Title: CELE_K11D12.7, BPTI/Kunitz inhibitor domain-containing protein, Caenorhabditis elegans

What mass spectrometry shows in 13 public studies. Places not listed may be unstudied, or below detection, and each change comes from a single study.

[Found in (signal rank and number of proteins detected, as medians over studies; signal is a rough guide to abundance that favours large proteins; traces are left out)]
adult worm	rank 710 of 1900 (1 study)
whole body	rank 1700 of 4900 (4 studies, 970 to 2700)
whole animal	rank 1700 of 4300 (3 studies, 1000 to 2800)
dauer larva	rank 1800 of 3100 (1 study)
young adult	rank 2400 of 5200 (2 studies, 1200 to 3700)
whole organism	rank 2400 of 4800 (2 studies, 1900 to 2900)

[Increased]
adult day 10 vs adult day 1, in single whole adult Caenorhabditis elegans worms: 3.8x (n=10)
adult day 5 vs adult day 1, in single whole adult Caenorhabditis elegans worms: 4.1x (n=11)
day 5 vs day 1 of adulthood, wild type, in whole adult C. elegans worms: 1.9x (n=4)
day 15 vs day 1 of adulthood, wild type, in whole adult C. elegans worms: 1.8x (n=4)

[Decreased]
mobility class C vs mobility class A, in single whole aged Caenorhabditis elegans worms: 5x (n=10)
mobility class C vs mobility class B, in single whole aged Caenorhabditis elegans worms: 4.9x (n=10)
rpn-6 RNAi vs empty vector RNAi, in whole day 5 adult Caenorhabditis elegans worms: quantified only in Vector RNAi (n=3)
metformin (100 mM) vs untreated, in wild-type worms, in whole wild-type Caenorhabditis elegans worms grown on E. coli: 1.5x (n=3)